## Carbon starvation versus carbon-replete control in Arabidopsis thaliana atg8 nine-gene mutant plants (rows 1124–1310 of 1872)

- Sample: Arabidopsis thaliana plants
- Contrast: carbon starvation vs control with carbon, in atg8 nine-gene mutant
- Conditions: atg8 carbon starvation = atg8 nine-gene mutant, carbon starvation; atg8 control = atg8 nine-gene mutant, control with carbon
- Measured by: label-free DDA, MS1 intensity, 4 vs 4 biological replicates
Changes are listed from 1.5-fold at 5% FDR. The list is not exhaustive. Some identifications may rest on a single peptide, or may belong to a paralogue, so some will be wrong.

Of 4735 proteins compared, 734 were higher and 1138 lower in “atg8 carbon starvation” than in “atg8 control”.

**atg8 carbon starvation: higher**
{"gene": "At4g16800", "description": "Probable enoyl-CoA hydratase 2, mitochondrial", "fold": "1.7x", "replicates agreeing": "4/4"}
{"gene": "At4g21110", "description": "AT4g21110/F7J7_50", "fold": "1.7x", "replicates agreeing": "4/4"}
{"gene": "4CLL5", "description": "Peroxisomal OPC-8:0-CoA ligase 1", "fold": "1.7x", "replicates agreeing": "4/4"}
{"gene": "At4g30310", "description": "FGGY carbohydrate kinase domain-containing protein", "fold": "1.7x", "replicates agreeing": "4/4"}
{"gene": "PBC2", "description": "Proteasome subunit beta type-3-B", "fold": "1.7x", "replicates agreeing": "4/4"}
{"gene": "UGT72D1", "description": "UDP-glycosyltransferase 72D1", "fold": "1.7x", "replicates agreeing": "4/4"}
{"gene": "At2g27730", "description": "Uncharacterized protein At2g27730, mitochondrial", "fold": "1.7x", "replicates agreeing": "4/4"}
{"gene": "ETFB", "description": "Electron transfer flavoprotein subunit beta, mitochondrial", "fold": "1.7x", "replicates agreeing": "4/4"}
{"gene": "PLDDELTA", "description": "Phospholipase D delta", "fold": "1.7x", "replicates agreeing": "4/4"}
{"gene": "FQR1", "description": "NAD(P)H dehydrogenase (quinone) FQR1", "fold": "1.7x", "replicates agreeing": "4/4"}
{"gene": "FBA4", "description": "Fructose-bisphosphate aldolase 4, cytosolic", "fold": "1.7x", "replicates agreeing": "4/4"}
{"gene": "DJ1A", "description": "Protein DJ-1 homolog A", "fold": "1.7x", "replicates agreeing": "4/4"}
{"gene": "CLPX1", "description": "CLP protease regulatory subunit CLPX1, mitochondrial", "fold": "1.7x", "replicates agreeing": "4/4"}
{"gene": "APM1", "description": "Aminopeptidase M1", "fold": "1.7x", "replicates agreeing": "4/4"}
{"gene": "PGL3", "description": "6-phosphogluconolactonase 3, chloroplastic", "fold": "1.7x", "replicates agreeing": "4/4"}
{"gene": "At1g09490", "description": "NAD-dependent epimerase/dehydratase domain-containing protein", "fold": "1.7x", "replicates agreeing": "4/4"}
{"gene": "KEA2", "description": "K(+) efflux antiporter 2, chloroplastic", "fold": "1.7x", "replicates agreeing": "4/4"}
{"gene": "At3g15290", "description": "(thale cress) hypothetical protein", "fold": "1.7x", "replicates agreeing": "4/4"}
{"gene": "At4g36195", "description": "Prolyl carboxypeptidase like protein", "fold": "1.7x", "replicates agreeing": "4/4"}
{"gene": "RPL13", "description": "Large ribosomal subunit protein uL13c", "fold": "1.7x", "replicates agreeing": "4/4"}
{"gene": "HPR2", "description": "Glyoxylate/hydroxypyruvate reductase A HPR2", "fold": "1.7x", "replicates agreeing": "4/4"}
{"gene": "GAL1", "description": "Galactokinase", "fold": "1.7x", "replicates agreeing": "4/4"}
{"gene": "At3g58600", "description": "Adaptin ear-binding coat-associated protein 1 NECAP-1", "fold": "1.7x", "replicates agreeing": "4/4"}
{"gene": "At2g03430", "description": "Putative ankyrin", "fold": "1.7x", "replicates agreeing": "4/4"}
{"gene": "AKR4C11", "description": "Aldo-keto reductase family 4 member C11", "fold": "1.7x", "replicates agreeing": "4/4"}
{"gene": "CWINV6", "description": "Beta-fructofuranosidase, insoluble isoenzyme CWINV6", "fold": "1.7x", "replicates agreeing": "4/4"}
{"gene": "MDH2", "description": "Malate dehydrogenase 2, cytoplasmic", "fold": "1.7x", "replicates agreeing": "4/4"}
{"gene": "ABA2", "description": "Xanthoxin dehydrogenase", "fold": "1.7x", "replicates agreeing": "4/4"}
{"gene": "At4g20830", "description": "Berberine bridge enzyme-like 19", "fold": "1.7x", "replicates agreeing": "4/4"}
{"gene": "PUB13", "description": "U-box domain-containing protein 13", "fold": "1.7x", "replicates agreeing": "4/4"}
{"gene": "TGG1", "description": "Myrosinase 1", "fold": "1.7x", "replicates agreeing": "4/4"}
{"gene": "SCPL35", "description": "Serine carboxypeptidase-like 35", "fold": "1.7x", "replicates agreeing": "4/4"}
{"gene": "ATTI4", "description": "Defensin-like protein 196", "fold": "1.7x", "replicates agreeing": "4/4"}
{"gene": "UGT71B7", "description": "UDP-glycosyltransferase 71B7", "fold": "1.7x", "replicates agreeing": "4/4"}
{"gene": "At4g28706", "description": "PfkB-like carbohydrate kinase family protein", "fold": "1.7x", "replicates agreeing": "4/4"}
{"gene": "MES2", "description": "Methylesterase 2", "fold": "1.7x", "replicates agreeing": "4/4"}
{"gene": "CEN", "description": "Protein CENTRORADIALIS-like", "fold": "1.7x", "replicates agreeing": "4/4"}
{"gene": "RIDA", "description": "Reactive Intermediate Deaminase A, chloroplastic", "fold": "1.7x", "replicates agreeing": "4/4"}
{"gene": "At1g29040", "description": "50S ribosomal protein L34", "fold": "1.7x", "replicates agreeing": "4/4"}
{"gene": "TGG4", "description": "Myrosinase 4", "fold": "1.7x", "replicates agreeing": "4/4"}
{"gene": "PEX7", "description": "Peroxisome biogenesis protein 7", "fold": "1.7x", "replicates agreeing": "4/4"}
{"gene": "UGT73C6", "description": "UDP-glycosyltransferase 73C6", "fold": "1.7x", "replicates agreeing": "4/4"}
{"gene": "At5g61510", "description": "Probable quinone oxidoreductase", "fold": "1.7x", "replicates agreeing": "4/4"}
{"gene": "UGT75B2", "description": "UDP-glycosyltransferase 75B2", "fold": "1.7x", "replicates agreeing": "4/4"}
{"gene": "ALAAT1", "description": "Alanine aminotransferase 1, mitochondrial", "fold": "1.7x", "replicates agreeing": "4/4"}
{"gene": "At1g23440", "description": "(thale cress) hypothetical protein", "fold": "1.7x", "replicates agreeing": "4/4"}
{"gene": "CP12-1", "description": "Calvin cycle protein CP12-1, chloroplastic", "fold": "1.6x", "replicates agreeing": "4/4"}
{"gene": "PIP", "description": "Proline iminopeptidase", "fold": "1.6x", "replicates agreeing": "4/4"}
{"gene": "AMSH3", "description": "AMSH-like ubiquitin thioesterase 3", "fold": "1.6x", "replicates agreeing": "4/4"}
{"gene": "AT5G38530.1", "description": "tryptophan synthase beta type 2", "fold": "1.6x", "replicates agreeing": "4/4"}
{"gene": "MIK2", "description": "MDIS1-interacting receptor like kinase 2", "fold": "1.6x", "replicates agreeing": "4/4"}
{"gene": "LAP3", "description": "Leucine aminopeptidase 3, chloroplastic", "fold": "1.6x", "replicates agreeing": "4/4"}
{"gene": "ENO3", "description": "Cytosolic enolase 3", "fold": "1.6x", "replicates agreeing": "4/4"}
{"gene": "SUS3", "description": "Sucrose synthase 3", "fold": "1.6x", "replicates agreeing": "4/4"}
{"gene": "At1g66070", "description": "Eukaryotic translation initiation factor 3 subunit J", "fold": "1.6x", "replicates agreeing": "4/4"}
{"gene": "At3g10405", "description": "At3g10405", "fold": "1.6x", "replicates agreeing": "4/4"}
{"gene": "At2g16940", "description": "CC1- LIKE SPLICING FACTOR", "fold": "1.6x", "replicates agreeing": "4/4"}
{"gene": "At2g44310", "description": "(thale cress) hypothetical protein", "fold": "1.6x", "replicates agreeing": "4/4"}
{"gene": "At4g40080", "description": "Putative clathrin assembly protein At4g40080", "fold": "1.6x", "replicates agreeing": "4/4"}
{"gene": "At5g14240", "description": "Uncharacterized protein At5g14240", "fold": "1.6x", "replicates agreeing": "4/4"}
{"gene": "BBR", "description": "E3 ubiquitin ligase BIG BROTHER-related", "fold": "1.6x", "replicates agreeing": "4/4"}
{"gene": "At5g14430", "description": "Probable methyltransferase PMT9", "fold": "1.6x", "replicates agreeing": "4/4"}
{"gene": "AT5G56350.1", "description": "", "fold": "1.6x", "replicates agreeing": "4/4"}
{"gene": "CCaP2", "description": "Cytosolic calcium-binding protein 2", "fold": "1.6x", "replicates agreeing": "4/4"}
{"gene": "BFRUCT3", "description": "Acid beta-fructofuranosidase 3, vacuolar", "fold": "1.6x", "replicates agreeing": "4/4"}
{"gene": "PERK1", "description": "Proline-rich receptor-like protein kinase PERK1", "fold": "1.6x", "replicates agreeing": "4/4"}
{"gene": "At2g26210", "description": "Uncharacterized protein At2g26210", "fold": "1.6x", "replicates agreeing": "4/4"}
{"gene": "TOPP4", "description": "Serine/threonine-protein phosphatase PP1 isozyme 4", "fold": "1.6x", "replicates agreeing": "4/4"}
{"gene": "At2g43945", "description": "Cysteine sulfinate desulfinase/cysteine desulfurase and related enzymes", "fold": "1.6x", "replicates agreeing": "4/4"}
{"gene": "UGT85A2", "description": "UDP-glycosyltransferase 85A2", "fold": "1.6x", "replicates agreeing": "4/4"}
{"gene": "PFD4", "description": "Prefoldin subunit 4", "fold": "1.6x", "replicates agreeing": "4/4"}
{"gene": "ISPD", "description": "2-C-methyl-D-erythritol 4-phosphate cytidylyltransferase, chloroplastic", "fold": "1.6x", "replicates agreeing": "4/4"}
{"gene": "At4g13360", "description": "3-hydroxyisobutyryl-CoA hydrolase-like protein 3, mitochondrial", "fold": "1.6x", "replicates agreeing": "4/4"}
{"gene": "PCAP2", "description": "Plasma membrane-associated cation-binding protein 2", "fold": "1.6x", "replicates agreeing": "4/4"}
{"gene": "HACL", "description": "2-hydroxyacyl-CoA lyase", "fold": "1.6x", "replicates agreeing": "4/4"}
{"gene": "At3g08780", "description": "AT3g08780/F17O14_25", "fold": "1.6x", "replicates agreeing": "4/4"}
{"gene": "GSTU5", "description": "Glutathione S-transferase U5", "fold": "1.6x", "replicates agreeing": "4/4"}
{"gene": "PER22", "description": "Peroxidase 22", "fold": "1.6x", "replicates agreeing": "4/4"}
{"gene": "FYPP1", "description": "Phytochrome-associated serine/threonine-protein phosphatase 1", "fold": "1.6x", "replicates agreeing": "4/4"}
{"gene": "At1g71750", "description": "Hypoxanthine-guanine phosphoribosyltransferase", "fold": "1.6x", "replicates agreeing": "4/4"}
{"gene": "STR2", "description": "Thiosulfate/3-mercaptopyruvate sulfurtransferase 2", "fold": "1.6x", "replicates agreeing": "4/4"}
{"gene": "DDB1B", "description": "DNA damage-binding protein 1b", "fold": "1.6x", "replicates agreeing": "4/4"}
{"gene": "At5g39080", "description": "Uncharacterized protein", "fold": "1.6x", "replicates agreeing": "4/4"}
{"gene": "PAP26", "description": "Bifunctional purple acid phosphatase 26", "fold": "1.6x", "replicates agreeing": "4/4"}
{"gene": "At3g15020", "description": "Malate dehydrogenase 2, mitochondrial", "fold": "1.6x", "replicates agreeing": "4/4"}
{"gene": "LAP2", "description": "Leucine aminopeptidase 2, chloroplastic", "fold": "1.6x", "replicates agreeing": "4/4"}
{"gene": "USP", "description": "UDP-sugar pyrophosphorylase", "fold": "1.6x", "replicates agreeing": "4/4"}
{"gene": "At5g65910", "description": "BSD domain-containing protein", "fold": "1.6x", "replicates agreeing": "4/4"}
{"gene": "ASP1", "description": "Aspartate aminotransferase, mitochondrial", "fold": "1.6x", "replicates agreeing": "4/4"}
{"gene": "At2g35820", "description": "Uncharacterized protein At2g35820", "fold": "1.6x", "replicates agreeing": "4/4"}
{"gene": "NQR", "description": "NADPH:quinone oxidoreductase", "fold": "1.6x", "replicates agreeing": "4/4"}
{"gene": "At1g44770", "description": "At1g44770", "fold": "1.6x", "replicates agreeing": "4/4"}
{"gene": "GCS2", "description": "Alpha-glucosidase 2", "fold": "1.6x", "replicates agreeing": "4/4"}
{"gene": "SYNC3", "description": "Asparagine--tRNA ligase, cytoplasmic 3", "fold": "1.6x", "replicates agreeing": "4/4"}

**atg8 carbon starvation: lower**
{"gene": "At1g04200", "name": "Dymeclin", "fold": "2.4x", "replicates agreeing": "4/4"}
{"gene": "CCR4-1", "name": "Carbon catabolite repressor protein 4 homolog 1", "fold": "2.4x", "replicates agreeing": "4/4"}
{"gene": "NAA25", "name": "N-terminal acetyltransferase B complex auxiliary subunit NAA25", "fold": "2.3x", "replicates agreeing": "4/4"}
{"gene": "ADNT1", "name": "Mitochondrial adenine nucleotide transporter ADNT1", "fold": "2.3x", "replicates agreeing": "4/4"}
{"gene": "SSL8", "name": "Protein STRICTOSIDINE SYNTHASE-LIKE 8", "fold": "2.3x", "replicates agreeing": "4/4"}
{"gene": "LIL3.1", "name": "Light-harvesting complex-like protein 3 isotype 1, chloroplastic", "fold": "2.3x", "replicates agreeing": "4/4"}
{"gene": "SPR1", "name": "Protein SPIRAL1", "fold": "2.3x", "replicates agreeing": "4/4"}
{"gene": "At5g02740", "name": "Uncharacterized protein At5g02740", "fold": "2.3x", "replicates agreeing": "4/4"}
{"gene": "FATA2", "name": "Oleoyl-acyl carrier protein thioesterase 2, chloroplastic", "fold": "2.3x", "replicates agreeing": "4/4"}
{"gene": "RCA", "name": "Ribulose bisphosphate carboxylase/oxygenase activase, chloroplastic", "fold": "2.3x", "replicates agreeing": "4/4"}
{"gene": "FTSH5", "name": "ATP-dependent zinc metalloprotease FTSH 5, chloroplastic", "fold": "2.3x", "replicates agreeing": "4/4"}
{"gene": "SFR2", "name": "Galactolipid galactosyltransferase SFR2, chloroplastic", "fold": "2.3x", "replicates agreeing": "4/4"}
{"gene": "RBG3", "name": "Glycine-rich RNA-binding protein 3, mitochondrial", "fold": "2.3x", "replicates agreeing": "4/4"}
{"gene": "OVA3", "name": "Glutamate--tRNA ligase, chloroplastic/mitochondrial", "fold": "2.3x", "replicates agreeing": "4/4"}
{"gene": "SRK2A", "name": "Serine/threonine-protein kinase SRK2A", "fold": "2.3x", "replicates agreeing": "4/4"}
{"gene": "TUBA1", "name": "Tubulin alpha-1 chain", "fold": "2.3x", "replicates agreeing": "4/4"}
{"gene": "EIF4B2", "name": "Eukaryotic translation initiation factor 4B2", "fold": "2.3x", "replicates agreeing": "4/4"}
{"gene": "At3g50370", "name": "Uncharacterized protein", "fold": "2.3x", "replicates agreeing": "2/2"}
{"gene": "APK1", "name": "Adenylyl-sulfate kinase 1, chloroplastic", "fold": "2.3x", "replicates agreeing": "4/4"}
{"gene": "UPL4", "name": "E3 ubiquitin-protein ligase UPL4", "fold": "2.3x", "replicates agreeing": "4/4"}
{"gene": "DEGP8", "name": "Protease Do-like 8, chloroplastic", "fold": "2.3x", "replicates agreeing": "4/4"}
{"gene": "PDH-E1 ALPHA", "name": "Pyruvate dehydrogenase E1 component subunit alpha-3, chloroplastic", "fold": "2.3x", "replicates agreeing": "4/4"}
{"gene": "psbA", "name": "Photosystem II protein D1", "fold": "2.3x", "replicates agreeing": "4/4"}
{"gene": "MSRB9", "name": "Peptide methionine sulfoxide reductase B9", "fold": "2.3x", "replicates agreeing": "4/4"}
{"gene": "At1g71500", "name": "PhotoSystem B protein 33, Light-harvesting-like 8", "fold": "2.3x", "replicates agreeing": "3/3"}
{"gene": "At3g27570", "name": "AT3g27570/MMJ24_12", "fold": "2.3x", "replicates agreeing": "4/4"}
{"gene": "LTPG16", "name": "Non-specific lipid transfer protein GPI-anchored 16", "fold": "2.3x", "replicates agreeing": "4/4"}
{"gene": "ENODL19", "name": "Early nodulin-like protein 19", "fold": "2.3x", "replicates agreeing": "4/4"}
{"gene": "At5g64270", "name": "Nuclear protein-like", "fold": "2.3x", "replicates agreeing": "4/4"}
{"gene": "FTSH9", "name": "ATP-dependent zinc metalloprotease FTSH 9, chloroplastic", "fold": "2.3x", "replicates agreeing": "4/4"}
{"gene": "SAP7", "name": "Zinc finger A20 and AN1 domain-containing stress-associated protein 7", "fold": "2.3x", "replicates agreeing": "4/4"}
{"gene": "TIG", "name": "Trigger factor-like protein TIG, Chloroplastic", "fold": "2.3x", "replicates agreeing": "4/4"}
{"gene": "At3g19000", "name": "2-oxoglutarate (2OG) and Fe(II)-dependent oxygenase superfamily protein", "fold": "2.3x", "replicates agreeing": "4/4"}
{"gene": "AVP1", "name": "Pyrophosphate-energized vacuolar membrane proton pump 1", "fold": "2.3x", "replicates agreeing": "4/4"}
{"gene": "CJD1", "name": "Protein CHLOROPLAST J-LIKE DOMAIN 1, chloroplastic", "fold": "2.3x", "replicates agreeing": "4/4"}
{"gene": "AMY3", "name": "Alpha-amylase 3, chloroplastic", "fold": "2.3x", "replicates agreeing": "4/4"}
{"gene": "KDSB", "name": "3-deoxy-manno-octulosonate cytidylyltransferase, mitochondrial", "fold": "2.3x", "replicates agreeing": "4/4"}
{"gene": "TOC75-3", "name": "Protein TOC75-3, chloroplastic", "fold": "2.3x", "replicates agreeing": "4/4"}
{"gene": "At5g07030", "name": "Peptidase A1 domain-containing protein", "fold": "2.3x", "replicates agreeing": "4/4"}
{"gene": "AP2M", "name": "AP-2 complex subunit mu", "fold": "2.3x", "replicates agreeing": "4/4"}
{"gene": "STY8", "name": "Serine/threonine-protein kinase STY8", "fold": "2.2x", "replicates agreeing": "4/4"}
{"gene": "At4g26860", "name": "Pyridoxal phosphate homeostasis protein", "fold": "2.2x", "replicates agreeing": "4/4"}
{"gene": "DXR", "name": "1-deoxy-D-xylulose 5-phosphate reductoisomerase, chloroplastic", "fold": "2.2x", "replicates agreeing": "4/4"}
{"gene": "FTSZ2-1", "name": "Cell division protein FtsZ homolog 2-1, chloroplastic", "fold": "2.2x", "replicates agreeing": "4/4"}
{"gene": "RPOT1", "name": "DNA-directed RNA polymerase 1, mitochondrial", "fold": "2.2x", "replicates agreeing": "4/4"}
{"gene": "At2g45640", "name": "Histone deacetylase complex subunit SAP18", "fold": "2.2x", "replicates agreeing": "4/4"}
{"gene": "RABG3A", "name": "Ras-related protein RABG3a", "fold": "2.2x", "replicates agreeing": "4/4"}
{"gene": "ABCC14", "name": "ABC transporter C family member 14", "fold": "2.2x", "replicates agreeing": "4/4"}
{"gene": "LSMT-L", "name": "[Fructose-bisphosphate aldolase]-lysine N-methyltransferase, chloroplastic", "fold": "2.2x", "replicates agreeing": "4/4"}
{"gene": "PEP7", "name": "Elicitor peptide 7", "fold": "2.2x", "replicates agreeing": "4/4"}
{"gene": "At3g46280", "name": "Uncharacterized protein At3g46280", "fold": "2.2x", "replicates agreeing": "4/4"}
{"gene": "GET3B", "name": "ATPase GET3B", "fold": "2.2x", "replicates agreeing": "4/4"}
{"gene": "TIM17-2", "name": "Mitochondrial import inner membrane translocase subunit TIM17-2", "fold": "2.2x", "replicates agreeing": "4/4"}
{"gene": "GWD3", "name": "Phosphoglucan, water dikinase, chloroplastic", "fold": "2.2x", "replicates agreeing": "4/4"}
{"gene": "E1-BETA-2", "name": "Pyruvate dehydrogenase E1 component subunit beta-3, chloroplastic", "fold": "2.2x", "replicates agreeing": "4/4"}
{"gene": "CTL1", "name": "Chitinase-like protein 1", "fold": "2.2x", "replicates agreeing": "4/4"}
{"gene": "PDH-E1 BETA", "name": "Pyruvate dehydrogenase E1 component subunit beta-2, chloroplastic", "fold": "2.2x", "replicates agreeing": "4/4"}
{"gene": "SKD1", "name": "Protein SUPPRESSOR OF K(+) TRANSPORT GROWTH DEFECT 1", "fold": "2.2x", "replicates agreeing": "4/4"}
{"gene": "At3g25750", "name": "Putative F-box protein At3g25750", "fold": "2.2x", "replicates agreeing": "4/4"}
{"gene": "ABCI6", "name": "ABC transporter I family member 6, chloroplastic", "fold": "2.2x", "replicates agreeing": "4/4"}
{"gene": "NAP1;1", "name": "Nucleosome assembly protein 1;1", "fold": "2.2x", "replicates agreeing": "4/4"}
{"gene": "YAK1", "name": "Dual specificity protein kinase YAK1 homolog", "fold": "2.2x", "replicates agreeing": "4/4"}
{"gene": "LTP2", "name": "Non-specific lipid-transfer protein 2", "fold": "2.2x", "replicates agreeing": "4/4"}
{"gene": "MAGO", "name": "Protein mago nashi homolog", "fold": "2.2x", "replicates agreeing": "4/4"}
{"gene": "AHA1", "name": "ATPase 1, plasma membrane-type", "fold": "2.2x", "replicates agreeing": "4/4"}
{"gene": "ATS3A", "name": "Embryo-specific protein ATS3A", "fold": "2.2x", "replicates agreeing": "4/4"}
{"gene": "VIPP1", "name": "Membrane-associated protein VIPP1, chloroplastic", "fold": "2.2x", "replicates agreeing": "4/4"}
{"gene": "PU1", "name": "Pullulanase 1, chloroplastic", "fold": "2.2x", "replicates agreeing": "4/4"}
{"gene": "EPSIN2", "name": "Clathrin interactor EPSIN 2", "fold": "2.2x", "replicates agreeing": "4/4"}
{"gene": "THIC", "name": "Phosphomethylpyrimidine synthase, chloroplastic", "fold": "2.2x", "replicates agreeing": "4/4"}
{"gene": "At2g20020", "name": "CRS2-associated factor 1, chloroplastic", "fold": "2.2x", "replicates agreeing": "4/4"}
{"gene": "At3g29375", "name": "XH domain-containing protein", "fold": "2.2x", "replicates agreeing": "4/4"}
{"gene": "AT4G39960.2", "name": "DNA J protein A5", "fold": "2.2x", "replicates agreeing": "4/4"}
{"gene": "SOT5", "name": "Cytosolic sulfotransferase 5", "fold": "2.2x", "replicates agreeing": "4/4"}
{"gene": "At5g42100", "name": "Glucan endo-1,3-beta-glucosidase 10", "fold": "2.2x", "replicates agreeing": "4/4"}
{"gene": "At2g15240", "name": "At2g15240/F15A23.2", "fold": "2.2x", "replicates agreeing": "4/4"}
{"gene": "TIF3K1", "name": "Eukaryotic translation initiation factor 3 subunit K", "fold": "2.2x", "replicates agreeing": "4/4"}
{"gene": "4CL4", "name": "4-coumarate--CoA ligase 4", "fold": "2.2x", "replicates agreeing": "4/4"}
{"gene": "TAAC", "name": "Thylakoid ADP,ATP carrier protein, chloroplastic", "fold": "2.2x", "replicates agreeing": "4/4"}
{"gene": "At2g39670", "name": "Radical SAM superfamily protein", "fold": "2.2x", "replicates agreeing": "4/4"}
{"gene": "METK4", "name": "S-adenosylmethionine synthase 4", "fold": "2.2x", "replicates agreeing": "4/4"}
{"gene": "psbE", "name": "Cytochrome b559 subunit alpha", "fold": "2.1x", "replicates agreeing": "4/4"}
{"gene": "NUDT14", "name": "Nudix hydrolase 14, chloroplastic", "fold": "2.1x", "replicates agreeing": "4/4"}
{"gene": "At4g09040", "name": "Uncharacterized protein AT4g09040", "fold": "2.1x", "replicates agreeing": "4/4"}
{"gene": "AT5G46020.1", "name": "MUtant, Snc1-Enhancing, 7", "fold": "2.1x", "replicates agreeing": "4/4"}
{"gene": "TOM5", "name": "Mitochondrial import receptor subunit TOM5 homolog", "fold": "2.1x", "replicates agreeing": "4/4"}
{"gene": "ICP55", "name": "Intermediate cleaving peptidase 55, mitochondrial", "fold": "2.1x", "replicates agreeing": "4/4"}
{"gene": "PSAK", "name": "Photosystem I reaction center subunit psaK, chloroplastic", "fold": "2.1x", "replicates agreeing": "4/4"}
{"gene": "At1g27020", "name": "2-oxoadipate dioxygenase/decarboxylase", "fold": "2.1x", "replicates agreeing": "4/4"}
{"gene": "At5g35735", "name": "Cytochrome b561 and DOMON domain-containing protein At5g35735", "fold": "2.1x", "replicates agreeing": "4/4"}
{"gene": "CYP89A2", "name": "Cytochrome P450 89A2", "fold": "2.1x", "replicates agreeing": "4/4"}
{"gene": "At4g01270", "name": "RING-type domain-containing protein", "fold": "2.1x", "replicates agreeing": "3/3"}
{"gene": "At1g77122", "name": "At1g77122", "fold": "2.1x", "replicates agreeing": "2/2"}